== ccs1 Superoxide dismutase 1 copper chaperone in Schizosaccharomyces pombe ==

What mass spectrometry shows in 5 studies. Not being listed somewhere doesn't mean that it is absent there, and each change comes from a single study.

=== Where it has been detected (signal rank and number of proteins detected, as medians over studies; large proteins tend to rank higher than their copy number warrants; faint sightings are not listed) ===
• cultured cells | #1100 of 2400 (4 studies, 580 to 2000)

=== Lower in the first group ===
• Schizosaccharomyces pombe whole-cell lysates; phosphate-free medium for 8 h vs before starvation: 1.3-fold
• Schizosaccharomyces pombe whole-cell lysates; phosphate-free medium for 12 h vs before starvation: 1.4-fold
• Schizosaccharomyces pombe whole-cell lysates; phosphate-free medium for 24 h vs before starvation: 1.7-fold